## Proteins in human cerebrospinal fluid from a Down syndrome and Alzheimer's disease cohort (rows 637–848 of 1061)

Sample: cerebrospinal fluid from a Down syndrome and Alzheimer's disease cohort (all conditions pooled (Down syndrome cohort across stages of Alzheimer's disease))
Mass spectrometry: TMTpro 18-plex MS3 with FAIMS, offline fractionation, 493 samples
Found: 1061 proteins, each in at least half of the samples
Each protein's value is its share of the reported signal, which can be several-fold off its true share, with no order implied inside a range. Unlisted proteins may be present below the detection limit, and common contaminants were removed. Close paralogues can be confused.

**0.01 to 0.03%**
Gene	Accession
ABCA2	Q9BZC7
ABI3BP	Q7Z7G0
ADAM11	O75078
ADAMTS4	O75173
ADGRB1	O14514
ADGRB2	O60241
ANPEP	P15144
ATP6AP2	O75787
AXL	P30530
BCAM	P50895
BCHE	P06276
CAMK2D	Q13557
CCK	P06307
CD248	Q9HCU0
CD9	P21926
CDH10	Q9Y6N8
CDH18	Q13634
CDH4	P55283
CDH5	P33151
CDH7	Q9ULB5
CFHR1	Q03591
CFHR3	Q02985
CFP	P27918
CHAD	O15335
CHI3L2	Q15782
CHID1	Q9BWS9
CHRDL1	Q9BU40
CLSTN3	Q9BQT9
COL15A1	P39059
COL4A1	P02462
COL4A2	P08572
CPXM2	Q8N436
CSF1R	P07333
CSTB	P04080
CTSA	P10619
CTSC	P53634
CTSS	P25774
CXADR	P78310
CXCL16	Q9H2A7
DIPK1C	Q0P6D2
DIPK2B	Q9H7Y0
DYNLL2	Q96FJ2
EDN3	P14138
EFNB1	P98172
EGFR	P00533
ENO2	P09104
ENPP5	Q9UJA9
F11	P03951
FAIM2	Q9BWQ8
FBLN7	Q53RD9
FCGR3A	P08637
FGFR3	P22607
FMOD	Q06828
FRRS1L	Q9P0K9
FSCN1	Q16658
GAA	P10253
GALNT1	Q10472
GALNT16	Q8N428
GALNT6	Q8NCL4
GDF11	O95390
GOLM2	Q6P4E1
GPLD1	P80108
GPR37	O15354
GSS	P48637
HLA-DRA	P01903
HPRT1	P00492
HS6ST1	O60243
HSPE1	P61604
IGF2R	P11717
IGHV3-49	A0A0A0MS15
IGKV1-33	P01594
IGKV2-30	P06310
IGKV3-15	P01624
IGKV3D-20	A0A0C4DH25
IGLON5	A6NGN9
IGSF21	Q96ID5
IMPA1	P29218
JAM3	Q9BX67
KIAA0319L	Q8IZA0
LDLR	P01130
LGALS3	P17931
LIPA	P38571
LMAN1	P49257
LRP1B	Q9NZR2
MAN1A2	O60476
MAN1B1	Q9UKM7
MAN2B1	O00754
MARCKS	P29966
MFAP4	P55083
MFAP5	Q13361
MGAT5	Q09328
MIA3	Q5JRA6
MRC2	Q9UBG0
MSLN	Q13421
MSTN	O14793
MYDGF	Q969H8
NAGLU	P54802
NDST1	P52848
NRP1	O14786
NTRK2	Q16620
NXPH4	O95158
P0DOX2	P0DOX2
PCDH8	O95206
PCSK1	P29120
PDYN	P01213
PIGR	P01833
PILRA	Q9UKJ1
PLA2G15	Q8NCC3
PLBD2	Q8NHP8
PRAP1	Q96NZ9
PRDX6	P30041
PSAT1	Q9Y617
PTPRK	Q15262
RIDA	P52758
SAA1	P0DJI8
SCN3B	Q9NY72
SELENOM	Q8WWX9
SEMA3B	Q13214
SH3BGRL	O75368
SIL1	Q9H173
SLC5A5	Q92911
SMPDL3B	Q92485
SNCG	O76070
SPINT1	O43278
ST6GAL2	Q96JF0
STC2	O76061
TXNDC17	Q9BRA2
UNC5B	Q8IZJ1
VIM	P08670
VWA1	Q6PCB0
WSCD1	Q658N2
YWHAE	P62258

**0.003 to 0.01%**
Symbol	Accession
ACTB	P60709
ACTG2	P63267
ACYP2	P14621
ADM	P35318
AKR1B1	P15121
ALDH1A1	P00352
ASPH	Q12797
BLMH	Q13867
BTBD16	Q32M84
C1QL3	Q5VWW1
C4BPB	P20851
CBR1	P16152
CCER2	I3L3R5
CD81	P60033
CDH20	Q9HBT6
CLIC4	Q9Y696
CNTNAP5	Q8WYK1
COL5A1	P20908
CPN1	P15169
CRISP3	P54108
CRYM	Q14894
DDB1	Q16531
DSC2	Q02487
ENPP6	Q6UWR7
EPHA10	Q5JZY3
EPHA5	P54756
FABP3	P05413
FAM171A1	Q5VUB5
FAM20C	Q8IXL6
GALC	P54803
GALNS	P34059
GALNT17	Q6IS24
GDI1	P31150
GFRA3	O60609
GGT7	Q9UJ14
HK1	P19367
HYAL1	Q12794
IGHV2-70D	A0A0C4DH43
IGKV1-6	A0A0C4DH72
IGKV2-29	A2NJV5
IGLV8-61	A0A075B6I0
LCN2	P80188
LRP8	Q14114
LSR	Q86X29
LTF	P02788
MB	P02144
MIA	Q16674
MIF	P14174
NLGN1	Q8N2Q7
NRN1	Q9NPD7
NUTF2	P61970
NXPH3	O95157
PBXIP1	Q96AQ6
PCSK9	Q8NBP7
PCYOX1	Q9UHG3
PDGFRB	P09619
PGRMC1	O00264
PPP5C	P53041
PROZ	P22891
PTPRM	P28827
RCN1	Q15293
S100A6	P06703
SERPINA10	Q9UK55
SH3BGRL3	Q9H299
SHISA7	A6NL88
SLC24A2	Q9UI40
SLC39A12	Q504Y0
SLITRK5	O94991
SMPDL3A	Q92484
SORCS2	Q96PQ0
SPINT2	O43291
ST6GALNAC1	Q9NSC7
STMN3	Q9NZ72
SULF2	Q8IWU5
TAFA5	Q7Z5A7
THSD4	Q6ZMP0
TMEM25	Q86YD3
UCHL1	P09936
UNC5C	O95185
VCL	P18206